CSTF1, Cleavage stimulation factor subunit 1, Homo sapiens (entries 1 to 256 of 768)

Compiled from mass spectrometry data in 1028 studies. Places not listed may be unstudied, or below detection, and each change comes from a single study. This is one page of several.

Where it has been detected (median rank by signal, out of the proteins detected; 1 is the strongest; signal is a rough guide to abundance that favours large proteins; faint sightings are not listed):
- SK-MEL-2 cells	#170 of 6600 (1 study)
- D283 Med cells	#540 of 9600 (1 study)
- MD55A3 cells	#570 of 7700 (1 study)
- CA1 region of hippocampus	#540 of 5300 (1 study)
- entorhinal cortex	#660 of 4800 (1 study)
- hESC-derived organoids	#840 of 7200 (1 study)
- HMy2.C1R cells	#880 of 7700 (1 study)
- mammary xenograft tumor (Homo sapiens with Mus musculus)	#910 of 8100 (1 study)
- IMR-90 cells	#1000 of 7500 (1 study)
- LM3 cells	#860 of 5300 (1 study)
- LS180 cells	#1200 of 11000 (1 study)
- OECM-1 cells	#990 of 6700 (1 study)
- SCaBER cells	#900 of 5400 (1 study)
- BT-474 cells	#960 of 5800 (4 studies, 660 to 2400)
- Merkel cell carcinoma xenograft tumor (Homo sapiens with Mus musculus)	#1400 of 11000 (1 study)
- NCI-H23 cells	#1100 of 6100 (2 studies, 870 to 1300)
- cultured cancer cells	#1300 of 8300 (1 study)
- BLM cells	#1300 of 7700 (1 study)
- Flp-In 293 cells	#1300 of 7700 (1 study)
- pelvis bone marrow	#1100 of 5500 (1 study)
- KM12C cells	#1200 of 6800 (1 study)
- cervical squamous cell carcinoma cells	#1200 of 6300 (1 study)
- EA.hy926 cells	#1400 of 7900 (2 studies, 1300 to 1400)
- trophectoderm-like cells	#1400 of 8600 (1 study)
- 1321N1 cells	#1600 of 11000 (1 study)
- LS1034 cells	#1400 of 7900 (1 study)
- OE33 cells	#1100 of 4600 (2 studies, 740 to 1400)
- H9 embryonic stem cells	#1100 of 4600 (1 study)
- SK-N-BE(2)-C cells	#1100 of 4700 (1 study)
- embryoid bodies	#1400 of 7200 (1 study)
- medulloblastoma tumor	#1500 of 8300 (1 study)
- KM12SM cells	#1300 of 6700 (1 study)
- KYSE-270 cells	#1500 of 8300 (1 study)
- A431 cells	#1500 of 7900 (3 studies, 860 to 1800)
- peripheral blood AML blasts	#1200 of 5500 (1 study)
- B-ALL cells	#700 of 1800 (1 study)
- giant cell tumor of bone cells	#1400 of 7000 (1 study)
- osteosarcoma cells	#1400 of 7100 (1 study)
- 2-cell embryo	#1300 of 6100 (1 study)
- medulloblastoma	#1500 of 7700 (2 studies, 1500 to 1600)
- HK-2 cells	#1200 of 4600 (2 studies, 970 to 1400)
- Caco-2 cells	#1300 of 5200 (5 studies, 1100 to 3200)
- induced pluripotent stem cells	#1500 of 7200 (19 studies, middle half 1400 to 1600)
- WaGa cells (Homo sapiens with Merkel cell polyomavirus)	#1100 of 4200 (1 study)
- KM12L4a cells	#1300 of 5600 (1 study)
- SK-MEL-147 cells	#1600 of 8000 (1 study)
- EGI-1 cells	#1400 of 5800 (1 study)
- 1411H cells	#820 of 2100 (1 study)
- RD cells	#1600 of 7700 (2 studies, 1200 to 1900)
- SW1463 cells	#1700 of 8600 (1 study)
- lentoid bodies	#1700 of 8700 (1 study)
- OMM2.3 cells	#1000 of 3300 (1 study)
- HEK293T cells (Homo sapiens with Severe acute respiratory syndrome coronavirus 2)	#1300 of 5200 (1 study)
- Hep3B2.1-7 cells	#1500 of 6600 (1 study)
- OVCAR-3 cells	#1700 of 8700 (2 studies, 1200 to 2200)
- PeTa cells	#1100 of 3700 (1 study)
- KBM-7 cells	#1600 of 7500 (1 study)
- Flp-In T-REx 293 cells	#1700 of 8300 (1 study)
- MDA-MB-415 cells	#1200 of 4000 (1 study)
- peripheral blood leukocytes	#1200 of 4100 (1 study)
- NT2-D1 cells	#1300 of 4800 (1 study)
- NCI-H838 cells	#1000 of 3100 (1 study)
- OPM-2 cells	#1700 of 8100 (1 study)
- MO3.13 cells	#1100 of 3200 (1 study)
- Caco-2 cells (Homo sapiens with Severe acute respiratory syndrome coronavirus 2)	#1300 of 5100 (4 studies, 1100 to 2700)
- AML blasts	#1400 of 5800 (2 studies, 1200 to 1700)
- MNT-1 cells	#1400 of 5800 (2 studies, 1300 to 1600)
- NCI-H1568 cells	#1600 of 7200 (1 study)
- NCI-H1975 cells	#1400 of 5500 (2 studies, 1100 to 1700)
- HPNE cells	#1300 of 4900 (1 study)
- fibroblasts (Homo sapiens with Human betaherpesvirus 5)	#1600 of 6900 (1 study)
- brainstem organoids	#1100 of 3000 (1 study)
- BJ-5ta cells	#1500 of 6400 (1 study)
- iPSC-derived cardioids	#1300 of 4600 (1 study)
- prostate cancer cells	#1800 of 8400 (2 studies, 1200 to 2300)
- LP-1 cells	#1800 of 8100 (1 study)
- blastocyst	#1500 of 5800 (1 study)
- OV231 cells	#1600 of 7200 (1 study)
- SU.86.86 cells	#1700 of 7900 (1 study)
- stem cell-derived cerebral organoids	#1500 of 5600 (1 study)
- ES-2 cells	#1400 of 4800 (1 study)
- HCT-15 cells	#1400 of 5400 (1 study)
- IGROV1 cells	#1400 of 5200 (1 study)
- NCI-H2030 cells	#1500 of 5600 (2 studies, 1400 to 1500)
- U251 cells	#1500 of 5400 (3 studies, 1400 to 2000)
- tumor pericytes	#1500 of 5600 (1 study)
- HAP1 cells	#1700 of 7000 (12 studies, middle half 1300 to 1900)
- imBMEP-A cells	#1200 of 3500 (1 study)
- LN-229 cells	#1100 of 2900 (1 study)
- COR-L24 cells	#1900 of 8500 (1 study)
- iPSC-derived dopaminergic neurons	#1900 of 8800 (1 study)
- mobilized peripheral blood CD34+ cells	#1900 of 8300 (1 study)
- JeKo-1 cells	#1500 of 5500 (1 study)
- epithelial cells	#1100 of 2900 (1 study)
- acute myeloid leukemia cells	#1300 of 4300 (1 study)
- RMG-1 cells	#1000 of 2500 (1 study)
- BxPC-3 cells	#1200 of 3300 (3 studies, 1200 to 1600)
- ventricular zone	#1000 of 2600 (1 study)
- HSC-6 cells	#1200 of 3200 (1 study)
- lymphoma cell lines	#2000 of 9100 (1 study)
- SW48 cells	#1200 of 3400 (1 study)
- SW620 cells	#1700 of 6700 (4 studies, 1100 to 2400)
- CCRF-CEM cells	#1300 of 3600 (1 study)
- QBI-293 cells	#1700 of 7000 (1 study)
- pericytes	#1700 of 6500 (1 study)
- HEK293 Flp-In cells	#1900 of 8400 (1 study)
- P12-ICHIKAWA cells	#1200 of 3300 (1 study)
- B cells	#1500 of 4900 (2 studies, 770 to 2100)
- HSMM-C3 cells	#1300 of 4100 (1 study)
- ALL-SIL cells	#1200 of 3300 (1 study)
- U1 cells (Homo sapiens with Human immunodeficiency virus 1)	#1700 of 6400 (1 study)
- T24 cells	#1400 of 4400 (4 studies, 1000 to 2200)
- CD4+ T cells	#1800 of 7700 (3 studies, 890 to 3100)
- RH36 cells	#1400 of 4300 (1 study)
- SNU-423 cells	#1700 of 6600 (1 study)
- luminal progenitor cells	#1600 of 5800 (1 study)
- OV81.2 cells	#1800 of 7200 (1 study)
- RKO cells	#1600 of 5600 (8 studies, middle half 1500 to 1800)
- H460 cells	#1500 of 4800 (2 studies, 1400 to 1600)
- HEK293A cells	#1400 of 4400 (1 study)
- neural progenitor cells	#1800 of 7300 (3 studies, 1500 to 2100)
- induced hepatocytes	#1600 of 5900 (1 study)
- LGG275 astrocytoma cells	#1600 of 5300 (1 study)
- HaCaT cells (Homo sapiens with Human alphaherpesvirus 1)	#1600 of 5800 (1 study)
- LUHMES cells	#1500 of 4700 (2 studies, 950 to 2000)
- PEO1 cells	#1700 of 6300 (1 study)
- LS174T cells	#1500 of 4700 (2 studies, 1100 to 1900)
- SK-MEL-28 cells	#1800 of 7000 (2 studies, 1700 to 1900)
- naive pluripotent stem cells	#1400 of 4300 (1 study)
- peripheral blood leukemia cells	#1600 of 5600 (3 studies, 1200 to 1700)
- HT-1080 cells	#1500 of 5000 (5 studies, 1100 to 1900)
- Jurkat cells	#1700 of 6200 (17 studies, middle half 1400 to 1900)
- N/TERT keratinocytes	#1500 of 4700 (1 study)
- stem cell-derived islets	#1500 of 4700 (1 study)
- TT cells	#2000 of 8100 (1 study)
- colorectal cancer organoids	#1700 of 6200 (3 studies, 1700 to 4200)
- hematopoietic stem cells	#1300 of 3500 (1 study)
- memory T cells	#1600 of 5500 (1 study)
- embryonic stem cells	#1800 of 7100 (6 studies, 650 to 2600)
- iPSC-derived cardiac cells	#1800 of 6800 (1 study)
- colon organoids	#1900 of 7500 (1 study)
- liver sinusoidal endothelial cells	#1800 of 6800 (1 study)
- N/TERT-1 keratinocytes	#1800 of 6900 (1 study)
- jejunal enteroids	#1800 of 6700 (1 study)
- pluripotent stem cells	#1700 of 5600 (1 study)
- HBEC3-KT cells	#1500 of 4600 (1 study)
- NIH:OVCAR-3 cells	#1600 of 4900 (1 study)
- HEK293T cells	#1700 of 5600 (40 studies, middle half 1300 to 2000)
- SD-1 cells	#1700 of 5700 (1 study)
- GAMG cells	#1900 of 7000 (2 studies, 1700 to 2000)
- SH-SY5Y cells	#1900 of 7500 (13 studies, middle half 1500 to 2300)
- OVSAHO cells	#1600 of 5000 (1 study)
- NCI-H1650 cells	#1300 of 3300 (1 study)
- HEK293 cells	#1700 of 6100 (43 studies, middle half 1300 to 2000)
- limbal epithelial stem cells	#1400 of 4100 (1 study)
- SW480 cells	#1800 of 6700 (8 studies, middle half 1500 to 1900)
- neural stem cells	#2100 of 8400 (2 studies, 1800 to 2300)
- A549-hACE2 cells	#1800 of 6700 (1 study)
- Calu-3 cells	#2000 of 7400 (2 studies, 1500 to 2400)
- THP-1 cells	#1600 of 5100 (15 studies, middle half 1300 to 2000)
- HCC1937 cells	#1400 of 4100 (1 study)
- A549-hACE2 cells (Homo sapiens with Severe acute respiratory syndrome coronavirus 2)	#1900 of 6700 (1 study)
- SK-N-SH cells (Homo sapiens with West Nile virus)	#1300 of 3200 (1 study)
- midbrain organoids	#1800 of 6300 (1 study)
- pancreatic cancer cells	#1800 of 6300 (3 studies, 980 to 2000)
- K562 cells	#1800 of 5900 (23 studies, middle half 1400 to 1900)
- MOLT-4 cells	#1700 of 5600 (2 studies, 1200 to 2200)
- HPAF-II cells	#1400 of 3800 (2 studies, 1300 to 1500)
- Ewing sarcoma xenograft tumors (Homo sapiens with Mus musculus)	#1700 of 5600 (1 study)
- gastric cancer cell lines	#2000 of 7500 (1 study)
- MOLM-13 cells	#1600 of 4800 (4 studies, 720 to 2000)
- A673 cells	#1800 of 5900 (2 studies, 1700 to 1900)
- HL-60 cells	#1700 of 5500 (4 studies, 770 to 2300)
- C-28/I2 cells	#1400 of 3800 (1 study)
- A549 cells (Homo sapiens with Influenza A virus)	#1900 of 7100 (4 studies, 1600 to 2100)
- SK-N-SH cells	#1300 of 3300 (1 study)
- KG-1a cells	#1800 of 6000 (1 study)
- differentiated neural progenitor cells	#1800 of 5900 (1 study)
- SW480 and SW620 cells	#1400 of 3700 (1 study)
- THP-1 cells (Homo sapiens with Semliki Forest virus)	#1600 of 4900 (1 study)
- CuFi-5 cells	#1400 of 3700 (1 study)
- PEER cells	#1400 of 3400 (1 study)
- NBL-S cells	#1500 of 3900 (1 study)
- CD4+ CAR-T cells	#1700 of 5100 (1 study)
- BE(2)-C cells	#1700 of 5400 (2 studies, 1700 to 1800)
- H4 neuroglioma cells	#1400 of 3500 (1 study)
- Caki-1 cells	#1400 of 3400 (1 study)
- MCF-7 cells	#1600 of 4600 (28 studies, middle half 1300 to 1900)
- OCI-AML5 cells	#1800 of 5900 (1 study)
- CHLA-266 cells	#1200 of 2700 (1 study)
- A375 cells	#1800 of 5900 (12 studies, middle half 1500 to 2500)
- 2102Ep cells	#1300 of 3200 (1 study)
- iPSC-derived cardiomyocytes	#1800 of 6100 (6 studies, 760 to 3100)
- HPDE cells	#1200 of 2500 (1 study)
- KARPAS-45 cells	#1400 of 3400 (1 study)
- HSB-2 cells	#1400 of 3300 (1 study)
- U2OS cells	#1600 of 4800 (20 studies, middle half 1300 to 2000)
- MAST109 cells	#2200 of 8700 (1 study)
- brain microvascular endothelial cells	#1700 of 4900 (5 studies, 1600 to 3000)
- patient-derived glioblastoma cells	#1500 of 4100 (1 study)
- skin tumor	#1900 of 6500 (1 study)
- HPB-ALL cells	#1400 of 3200 (1 study)
- Huh7 cells (Homo sapiens with SARS coronavirus)	#1900 of 6500 (1 study)
- TEX cells	#2000 of 6800 (1 study)
- H4 cells	#1700 of 5100 (1 study)
- intermediate monocytes	#1500 of 4100 (1 study)
- cortical plate	#1200 of 2600 (1 study)
- SF188 cells	#1300 of 2800 (1 study)
- HepG2 cells	#1900 of 6200 (19 studies, middle half 1700 to 2300)
- BT-549 cells	#1800 of 5900 (4 studies, 1200 to 2500)
- A431/CCKBR cells	#1400 of 3500 (1 study)
- THP-1 macrophages	#1700 of 4900 (5 studies, 1700 to 2700)
- SU-DIPGXIII cells	#1200 of 2600 (1 study)
- HT-29 cells	#2000 of 7100 (6 studies, 1100 to 2700)
- prostate cancer organoids	#2000 of 7100 (1 study)
- SUM159PT cells	#1900 of 6000 (4 studies, 1000 to 2700)
- enteroids	#1900 of 6300 (1 study)
- CD34+ hematopoietic stem/progenitor cells	#2000 of 7000 (1 study)
- PL-21 cells	#1800 of 5700 (1 study)
- PSN1 cells	#2300 of 8900 (1 study)
- SK-N-BE(2) cells	#2000 of 6600 (2 studies, 1700 to 2200)
- Mast97 cells	#2300 of 8700 (1 study)
- naive T cells	#1800 of 5400 (1 study)
- Huh1 cells	#1900 of 5900 (2 studies, 1700 to 2000)
- 293T cells	#1800 of 5400 (2 studies, 990 to 2600)
- DKFZ-BT40 cells	#1800 of 5600 (1 study)
- pancreatic duct-like organoids	#1800 of 5200 (2 studies, 1600 to 1900)
- Caki-2 cells	#1400 of 3300 (1 study)
- iPSC-derived podocytes	#1400 of 3400 (1 study)
- Calu-3 cells (Homo sapiens with Severe acute respiratory syndrome coronavirus 2)	#2100 of 7400 (4 studies, 1600 to 3000)
- MIA PaCa-2 cells	#1800 of 5600 (10 studies, middle half 1400 to 2200)
- iPSC-derived myoblasts	#1800 of 5700 (1 study)
- MDA-MB-231 cells	#1600 of 4300 (38 studies, middle half 1300 to 2000)
- MOLT-16 cells	#1400 of 3400 (1 study)
- bladder cancer cell lines	#1700 of 4900 (1 study)
- ACHN cells	#1400 of 3400 (1 study)
- SK-N-SH cells (Homo sapiens with Japanese encephalitis virus)	#1400 of 3200 (1 study)
- 92-1 cells	#1300 of 2900 (1 study)
- leukemic stem/progenitor cells	#2200 of 7800 (1 study)
- ECRF24 cells	#1400 of 3300 (1 study)
- SK-N-BE(2) cells (Homo sapiens with Human alphaherpesvirus 3)	#1800 of 5600 (1 study)
- SKM-1 cells	#1900 of 6000 (1 study)
- cultured adipocytes	#1900 of 6000 (1 study)
- iPSC-derived midbrain progenitor cells	#2000 of 6700 (1 study)
- thymus	#1400 of 3100 (1 study)
- pancreatic islets	#2100 of 6900 (1 study)
- HD-MB03 cells	#1600 of 4300 (2 studies, 1400 to 1900)
- EOL-1 cells	#1900 of 5900 (1 study)
- pericytes (Homo sapiens with Human immunodeficiency virus 1 with Severe acute respiratory syndrome coronavirus 2)	#2000 of 6500 (1 study)
- SUP-T1 cells	#1300 of 2700 (2 studies)
- LOUCY cells	#1500 of 3600 (1 study)
- KCNR cells	#2300 of 8700 (1 study)
- Huh7 cells (Homo sapiens with Severe acute respiratory syndrome coronavirus 2)	#1900 of 5900 (2 studies, 1300 to 2600)
- MDA-MB-435 cells	#1100 of 2000 (1 study)
- chronic lymphocytic leukemia cells	#1600 of 3800 (3 studies, 1300 to 2400)
- MKL-1 cells (Homo sapiens with Merkel cell polyomavirus)	#1600 of 3900 (1 study)